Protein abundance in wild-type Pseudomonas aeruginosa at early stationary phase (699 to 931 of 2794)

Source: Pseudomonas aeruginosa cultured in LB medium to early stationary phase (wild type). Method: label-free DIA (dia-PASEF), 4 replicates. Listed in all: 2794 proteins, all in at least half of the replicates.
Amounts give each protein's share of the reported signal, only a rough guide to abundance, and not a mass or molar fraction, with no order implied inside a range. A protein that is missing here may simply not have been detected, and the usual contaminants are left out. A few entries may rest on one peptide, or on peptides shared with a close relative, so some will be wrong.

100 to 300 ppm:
accA (Acetyl-coenzyme A carboxylase carboxyl transferase subunit alpha); acsA1 (Acetyl-coenzyme A synthetase 1); algR (Positive alginate biosynthesis regulatory protein); ambC (AmbC); ansA (L-asparaginase I); argJ (Arginine biosynthesis bifunctional protein ArgJ); argS (Arginine--tRNA ligase); arnB (UDP-4-amino-4-deoxy-L-arabinose--oxoglutarate aminotransferase); aroC (Chorismate synthase); aspC (Aspartate aminotransferase); atuD (Citronellyl-CoA dehydrogenase involved in catabolism of citronellol); bamD (Outer membrane protein assembly factor BamD); bioA (Adenosylmethionine-8-amino-7-oxononanoate aminotransferase).
cbpA (cAMP-binding protein A); ccoP1 (Cbb3-type cytochrome c oxidase subunit); chpA (histidine kinase); clpP1 (ATP-dependent Clp protease proteolytic subunit 1); cycH (Cytochrome c-type biogenesis protein CycH); cysD (Sulfate adenylyltransferase subunit 2); cysG (Siroheme synthase); czcA (Resistance-Nodulation-Cell Division (RND) divalent metal cation efflux transporter CzcA); dacC (serine-type D-Ala-D-Ala carboxypeptidase); ddlA (D-alanine--D-alanine ligase A); dsdA (Probable D-serine dehydratase); dxs (1-deoxy-D-xylulose-5-phosphate synthase); eco (Ecotin).
eda (2-dehydro-3-deoxy-phosphogluconate aldolase); fabD (Malonyl CoA-acyl carrier protein transacylase); fabV (Enoyl-[acyl-carrier-protein] reductase [NADH]); folD (Bifunctional protein FolD); folP (Dihydropteroate synthase); folX (Dihydroneopterin triphosphate 2'-epimerase); fruI (phosphoenolpyruvate--protein phosphotransferase); ftsA (Cell division protein FtsA); ftsK (DNA translocase FtsK); fumC1 (Fumarate hydratase class II 1); fur (Ferric uptake regulation protein); gatB (Aspartyl/glutamyl-tRNA(Asn/Gln) amidotransferase subunit B); gcvT2 (aminomethyltransferase).
glk (Glucokinase); gmk (Guanylate kinase); gor (Glutathione reductase); gpmI (2,3-bisphosphoglycerate-independent phosphoglycerate mutase); gshA (Glutamate--cysteine ligase); hemE (Uroporphyrinogen decarboxylase); hemF (Oxygen-dependent coproporphyrinogen-III oxidase); hisA (1-(5-phosphoribosyl)-5-[(5-phosphoribosylamino)methylideneamino] imidazole-4-carboxamide isomerase); hisB (Imidazoleglycerol-phosphate dehydratase); hldE (Bifunctional protein HldE); hmp (Flavohemoprotein); hutU (Urocanate hydratase); ibpA (Heat-shock protein IbpA).
ilvA1 (L-threonine dehydratase); ilvI (Acetolactate synthase); infA (Translation initiation factor IF-1); ldcA (Lysine decarboxylase LdcA); leuA (2-isopropylmalate synthase); lipA (Lipoyl synthase); lolD (Lipoprotein-releasing system ATP-binding protein LolD); lpxA (Acyl-[acyl-carrier-protein]--UDP-N-acetylglucosamine O-acyltransferase); mexD (Efflux pump membrane transporter); mexE (Resistance-Nodulation-Cell Division (RND) multidrug efflux membrane fusion protein MexE); moaC (Cyclic pyranopterin monophosphate synthase); mqo1 (Probable malate:quinone oxidoreductase 1); mqo2 (Probable malate:quinone oxidoreductase 2).
msbA (ATP-dependent lipid A-core flippase); mtnB (Methylthioribulose-1-phosphate dehydratase); mucA (Sigma factor AlgU negative regulatory protein); murE (UDP-N-acetylmuramoyl-L-alanyl-D-glutamate--2,6-diaminopimelate ligase); mutL (DNA mismatch repair protein MutL); nadC (Nicotinate-nucleotide pyrophosphorylase [carboxylating]); narG (nitrate reductase (quinone)); narL (Two-component response regulator NarL); nirM (Cytochrome c-551); nmoA (Nitronate monooxygenase); nqrA (Na(+)-translocating NADH-quinone reductase subunit A); nqrF (Na(+)-translocating NADH-quinone reductase subunit F); nrdB (Ribonucleoside-diphosphate reductase subunit beta).
obg (GTPase Obg); PA0020 (LysM domain-containing protein); PA0115 (N-acetyltransferase domain-containing protein); PA0285 (EAL domain-containing protein); PA0312 (Uncharacterized protein); PA0388 (DUF4426 domain-containing protein); PA0429 (Nucleotide-diphospho-sugar transferase); PA0460 (DUF2780 domain-containing protein); PA0493 (Biotin carboxyl carrier protein of acetyl-CoA carboxylase); PA0496 (Carboxyltransferase domain-containing protein); PA0741 (NAD(P)-binding domain-containing protein); PA0759 (Folate-binding protein); PA0851 (Tryptophan synthase beta chain-like PALP domain-containing protein).
PA0891 (Peptidase M14); PA0902 (Aromatic amino acid beta-eliminating lyase/threonine aldolase domain-containing protein); PA0943 (Dehydrogenase); PA0949 (NAD(P)H dehydrogenase (quinone)); PA1014 (Probable glycosyl transferase); PA1069 (Tetratricopeptide repeat protein); PA1323 (DUF883 domain-containing protein); PA1339 (Amino acid ABC transporter ATP binding protein); PA1341 (Amino acid ABC transporter membrane protein); PA1404 (Uncharacterized protein); PA1417 (Probable decarboxylase); PA1530 (Transmembrane protein); PA1616 (Phosphohistidine phosphatase SixA).
PA1655 (Probable glutathione S-transferase); PA1689 (Sulfatase N-terminal domain-containing protein); PA1750 (Phospho-2-dehydro-3-deoxyheptonate aldolase); PA1752 (2-dehydropantoate 2-reductase); PA1810 (Probable binding protein component of ABC transporter); PA1829 (Aminoglycoside phosphotransferase domain-containing protein); PA1896 (Uncharacterized protein); PA2062 (Probable pyridoxal-phosphate dependent enzyme); PA2123 (Probable transcriptional regulator); PA2204 (Probable binding protein component of ABC transporter); PA2261 (Probable 2-ketogluconate kinase); PA2330 (Acyl-CoA dehydrogenase/oxidase N-terminal domain-containing protein); PA2371 (Probable ClpA/B-type protease).
PA2402 (Probable non-ribosomal peptide synthetase); PA2491 (Probable oxidoreductase); PA2550 (Probable acyl-CoA dehydrogenase); PA2552 (Probable acyl-CoA dehydrogenase); PA2609 (Glycosyl transferase family 3 N-terminal domain-containing protein); PA2802 (Probable transcriptional regulator); PA2831 (Peptidase M14 carboxypeptidase A domain-containing protein); PA2900 (Probable outer membrane protein); PA2915 (Metallo-beta-lactamase domain-containing protein); PA3185 (Putative glucose-6-phosphate 1-epimerase); PA3187 (Probable ATP-binding component of ABC transporter); PA3214 (ABC-type transport auxiliary lipoprotein component domain-containing protein); PA3295 (Probable HIT family protein).
PA3330 (Probable short chain dehydrogenase); PA3455 (Polyphosphate:AMP phosphotransferase); PA3458 (Probable transcriptional regulator); PA3466 (Probable ATP-dependent RNA helicase); PA3481 (Iron-sulfur cluster carrier protein); PA3567 (Zinc-type alcohol dehydrogenase-like protein); PA3602 (Glutamate synthase domain-containing protein); PA3699 (Probable transcriptional regulator); PA3729 (Flotillin family protein); PA3732 (DUF2170 family protein); PA3785 (Copper chaperone PCu(A)C); PA3787 (M23 family metallopeptidase); PA3795 (Probable oxidoreductase).
PA3798 (Probable aminotransferase); PA3827 (LPS export ABC transporter permease LptG); PA3848 (C4-dicarboxylate ABC transporter substrate-binding protein); PA3895 (Probable transcriptional regulator); PA3925 (Probable acyl-CoA thiolase); PA3934 (Oligopeptide transporter, OPT family); PA3972 (Probable acyl-CoA dehydrogenase); PA3983 (Magnesium and cobalt efflux protein CorC); PA4112 (histidine kinase); PA4163 (Amidase domain-containing protein); PA4170 (FAD/NAD(P)-binding domain-containing protein); PA4180 (Probable acetolactate synthase large subunit); PA4198 (Probable AMP-binding enzyme).
PA4308 (AAA+ ATPase domain-containing protein); PA4361 (Probable oxidoreductase); PA4498 (Probable metallopeptidase); PA4505 (ABC-type dipeptide transporter); PA4506 (Probable ATP-binding component of ABC dipeptide transporter); PA4571 (Probable cytochrome c); PA4631 (NAD-dependent epimerase/dehydratase domain-containing protein); PA4639 (Lipoprotein); PA4657 (Renalase); PA4785 (Probable acyl-CoA thiolase); PA4793 (DUF4136 domain-containing protein); PA4915 (Probable chemotaxis transducer); PA4961 (Histidine kinase).
PA4963 (ABC-type transport auxiliary lipoprotein component domain-containing protein); PA5007 (Lipopolysaccharide kinase); PA5027 (UspA domain-containing protein); PA5037 (SPOR domain-containing protein); PA5046 (Malic enzyme); PA5226 (TIGR02449 family protein); PA5231 (Probable ATP-binding/permease fusion ABC transporter); PA5232 (Membrane fusion protein biotin-lipoyl like domain-containing protein); PA5286 (YjbQ family protein); PA5301 (Probable transcriptional regulator); PA5318 (DUF2867 domain-containing protein); PA5364 (Probable two-component response regulator); PA5422 (Putative glucose-6-phosphate 1-epimerase).
PA5440 (Probable peptidase); PA5441 (Outer membrane assembly lipoprotein YfiO); PA5506 (HTH rpiR-type domain-containing protein); PA5509 (N-formylglutamate amidohydrolase); panB2 (3-methyl-2-oxobutanoate hydroxymethyltransferase 2); pdxH (Pyridoxine/pyridoxamine 5'-phosphate oxidase); pepA (Cytosol aminopeptidase); pfpI (Protease PfpI); phoQ (Two-component sensor PhoQ); phoU (Phosphate-specific transport system accessory protein PhoU homolog); phzA1 (Phenazine biosynthesis protein PhzA1); phzB2 (Phenazine biosynthesis protein PhzB2); pilG (Protein PilG).
pilJ (Protein PilJ); pilR (Response regulator protein PilR); pilU (Type IV pilus ATPase PilU); pmbA (PmbA protein); polA (DNA polymerase I); potA2 (Spermidine/putrescine import ATP-binding protein PotA 2); ppc (Phosphoenolpyruvate carboxylase); ppiA (Peptidyl-prolyl cis-trans isomerase A); pqsE (2-aminobenzoylacetyl-CoA thioesterase); prpB (2-methylisocitrate lyase); prpD (2-methylcitrate dehydratase); prtR (HTH-type transcriptional regulator PrtR); purC (Phosphoribosylaminoimidazole-succinocarboxamide synthase).
qor (Quinone oxidoreductase); rbsA (Ribose transport protein RbsA); ribB (3,4-dihydroxy-2-butanone 4-phosphate synthase); ribD (Riboflavin biosynthesis protein RibD); ribH (6,7-dimethyl-8-ribityllumazine synthase); rnfC (Ion-translocating oxidoreductase complex subunit C); rppH (RNA pyrophosphohydrolase); ruvC (Crossover junction endodeoxyribonuclease RuvC); sdhE (FAD assembly factor SdhE); secY (Protein translocase subunit SecY); selA (L-seryl-tRNA(Sec) selenium transferase); serC (Phosphoserine aminotransferase); speE2 (Polyamine aminopropyltransferase 2).
spuD (Putrescine-binding periplasmic protein SpuD); thiI (tRNA sulfurtransferase); tolB (Tol-Pal system protein TolB); trmB (tRNA (guanine-N(7)-)-methyltransferase); trmJ (tRNA (cytidine/uridine-2'-O-)-methyltransferase TrmJ); truA (tRNA pseudouridine synthase A); ubiE (Ubiquinone/menaquinone biosynthesis C-methyltransferase UbiE); uppS (Ditrans,polycis-undecaprenyl-diphosphate synthase ((2E,6E)-farnesyl-diphosphate specific)); uvrB (UvrABC system protein B); uvrD (DNA 3'-5' helicase); waaP (Lipopolysaccharide core heptose(I) kinase WaaP); wspR (diguanylate cyclase).